Title: Dihydrodipicolinate synthase___(1 of 1) 4.3.3.7 - 4-hydroxy-tetrahydrodipicolinate synthase / Dihydrodipicolinate synthetase (DPS1) in Chlamydomonas reinhardtii [CHLRE_02g107300v5]

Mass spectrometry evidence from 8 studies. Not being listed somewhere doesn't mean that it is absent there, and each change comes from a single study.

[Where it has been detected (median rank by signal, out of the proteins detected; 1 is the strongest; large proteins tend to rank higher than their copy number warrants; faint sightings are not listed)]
- cultured cells; rank 790 of 2000 (7 studies, 410 to 1300)

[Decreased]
- high light for 24 h vs normal light [Chlamydomonas reinhardtii cells grown photoautotrophically in TP medium (strains CC-124, CC-125 and CC-4375 IFT46::YFP)]: 1.6x (n=12)

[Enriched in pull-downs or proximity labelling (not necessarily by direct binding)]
- HA-tagged uS3 pull-down (chloramphenicol) vs wild-type untagged control pull-down [anti-HA pull-downs from Chlamydomonas reinhardtii cells]: quantified only in uS3 chloramphenicol (n=3)